== Escherichia coli polA DNA polymerase I ==

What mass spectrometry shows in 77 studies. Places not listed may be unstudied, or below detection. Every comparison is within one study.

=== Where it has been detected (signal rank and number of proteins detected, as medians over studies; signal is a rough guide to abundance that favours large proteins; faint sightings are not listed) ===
- cultured cells (Escherichia coli with Escherichia virus T7) [no. 260 of 2700 (1 study)]
- cultured cells (Escherichia coli with Eggerthella lenta) [no. 190 of 1300 (1 study)]
- cultured cells (Escherichia coli with Piromyces finnis) [no. 270 of 1600 (1 study)]
- cultured cells [no. 400 of 1700 (64 studies, middle half 270 to 540)]
- cultured cells (Escherichia coli with Escherichia phage hildybeyeler) [no. 480 of 2400 (1 study)]
- biofilm [no. 500 of 2100 (2 studies, 430 to 570)]
- SNU-C5 cells (Homo sapiens with Escherichia coli) [no. 6000 of 9100 (1 study)]

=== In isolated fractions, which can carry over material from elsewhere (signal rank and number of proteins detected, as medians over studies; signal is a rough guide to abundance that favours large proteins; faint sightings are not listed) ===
- culture medium (Escherichia phage lambda with Escherichia coli) [no. 130 of 1500 (1 study)]
- cultured cells, OOPS interphase [no. 140 of 1100 (1 study)]
- cultured cells, membrane vesicles [no. 180 of 1500 (1 study)]
- cultured cells, membrane vesicles, gradient fraction 10 [no. 170 of 1100 (1 study)]
- cultured cells, membrane vesicles, gradient fraction 8 [no. 220 of 2000 (1 study)]
- cultured cells, membrane vesicles, gradient fraction 11 [no. 230 of 1900 (1 study)]
- cultured cells, membrane vesicles, gradient fraction 7 [no. 270 of 2000 (1 study)]
- cultured cells, inclusion bodies [no. 210 of 1100 (1 study)]
- cultured cells, membranes [no. 290 of 2000 (1 study)]
- cultured cells, soluble high molecular weight fraction [no. 280 of 1800 (1 study)]
- cultured cells, membrane vesicles, gradient fraction 6 [no. 310 of 2000 (1 study)]
- cultured cells, membrane vesicles, gradient fraction 5 [no. 360 of 2000 (1 study)]
- cultured cells, 30S ribosomal particles [no. 290 of 1000 (1 study)]
- cultured cells, membrane vesicles, gradient fraction 4 [no. 410 of 2000 (1 study)]
- cultured cells, membrane vesicles, gradient fraction 3 [no. 370 of 1600 (1 study)]
- cultured cells, soluble fraction [no. 580 of 2100 (1 study)]

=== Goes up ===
- nitroxoline-resistant mutant M7 vs wild type, in Escherichia coli ATCC 25922 grown to early stationary phase in Mueller-Hinton broth: 2.7× (n=4)
- 5x rnpA49 amplification vs rnpA49 parent, both at 30 C, in Escherichia coli K-12 MG1655 cultures: 1.4× (n=2)
- 5x rnpA49 amplification vs rnpA49 parent, both at 40 C, in Escherichia coli K-12 MG1655 cultures: 1.7× (n=2)
- 0.95 mM glyphosate added at 4 h (acute) vs vehicle control, in Escherichia coli K-12 MG1655 cultures in minimal medium: 1.5× (n=3)
- glucose plus casamino acids vs glucose only, strain LY177, in Escherichia coli cells grown in M9 minimal medium: 1.9× (n=3)
- EPEC-1 infection (2 h) vs uninfected, in human SNU-C5 colorectal cancer cells: 5.7× (n=2)
- EPEC-2 infection (2 h) vs uninfected, in human SNU-C5 colorectal cancer cells: 5× (n=2)
- EPEC-1 TirAA infection (2 h) vs uninfected, in human SNU-C5 colorectal cancer cells: 6.8× (n=2)

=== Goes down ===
- 90 min outgrowth vs stationary phase (0 min), in Escherichia coli K-12 cells growing in LB: 1.6× (n=2)
- miaA deletion vs wild type, in extraintestinal pathogenic Escherichia coli strain UTI89 grown in LB to mid-log phase: 2.1× (n=3)
- hfq deletion vs wild type, in Escherichia coli K-12 MG1655 cells grown in Gutnick minimal medium and nitrogen-starved for 24 h: 1.4× (n=3)
- nitroxoline-resistant mutant M10 vs wild type, in Escherichia coli ATCC 25922 grown to early stationary phase in Mueller-Hinton broth: 1.6× (n=4)

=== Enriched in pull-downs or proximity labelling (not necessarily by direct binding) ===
- RpoB-SPA pull-down vs untagged K12 mock pull-down, in anti-FLAG pull-downs from Escherichia coli K12 lysate with TEV elution: 29× (n=3, technical repeats)
- probe A-PM-P2 10 µM vs DMSO, in probe-labelled Escherichia coli K-12 cells, avidin pull-down: 3.8× (n=4)
- probe A-PM-P2 50 µM vs DMSO, in probe-labelled Escherichia coli K-12 cells, avidin pull-down: 13× (n=4)
- phosphohistidine analog probe pull-down vs methyl control probe pull-down, in photoaffinity probe streptavidin pull-downs from Escherichia coli K-12 lysate: 2.3× (n=3)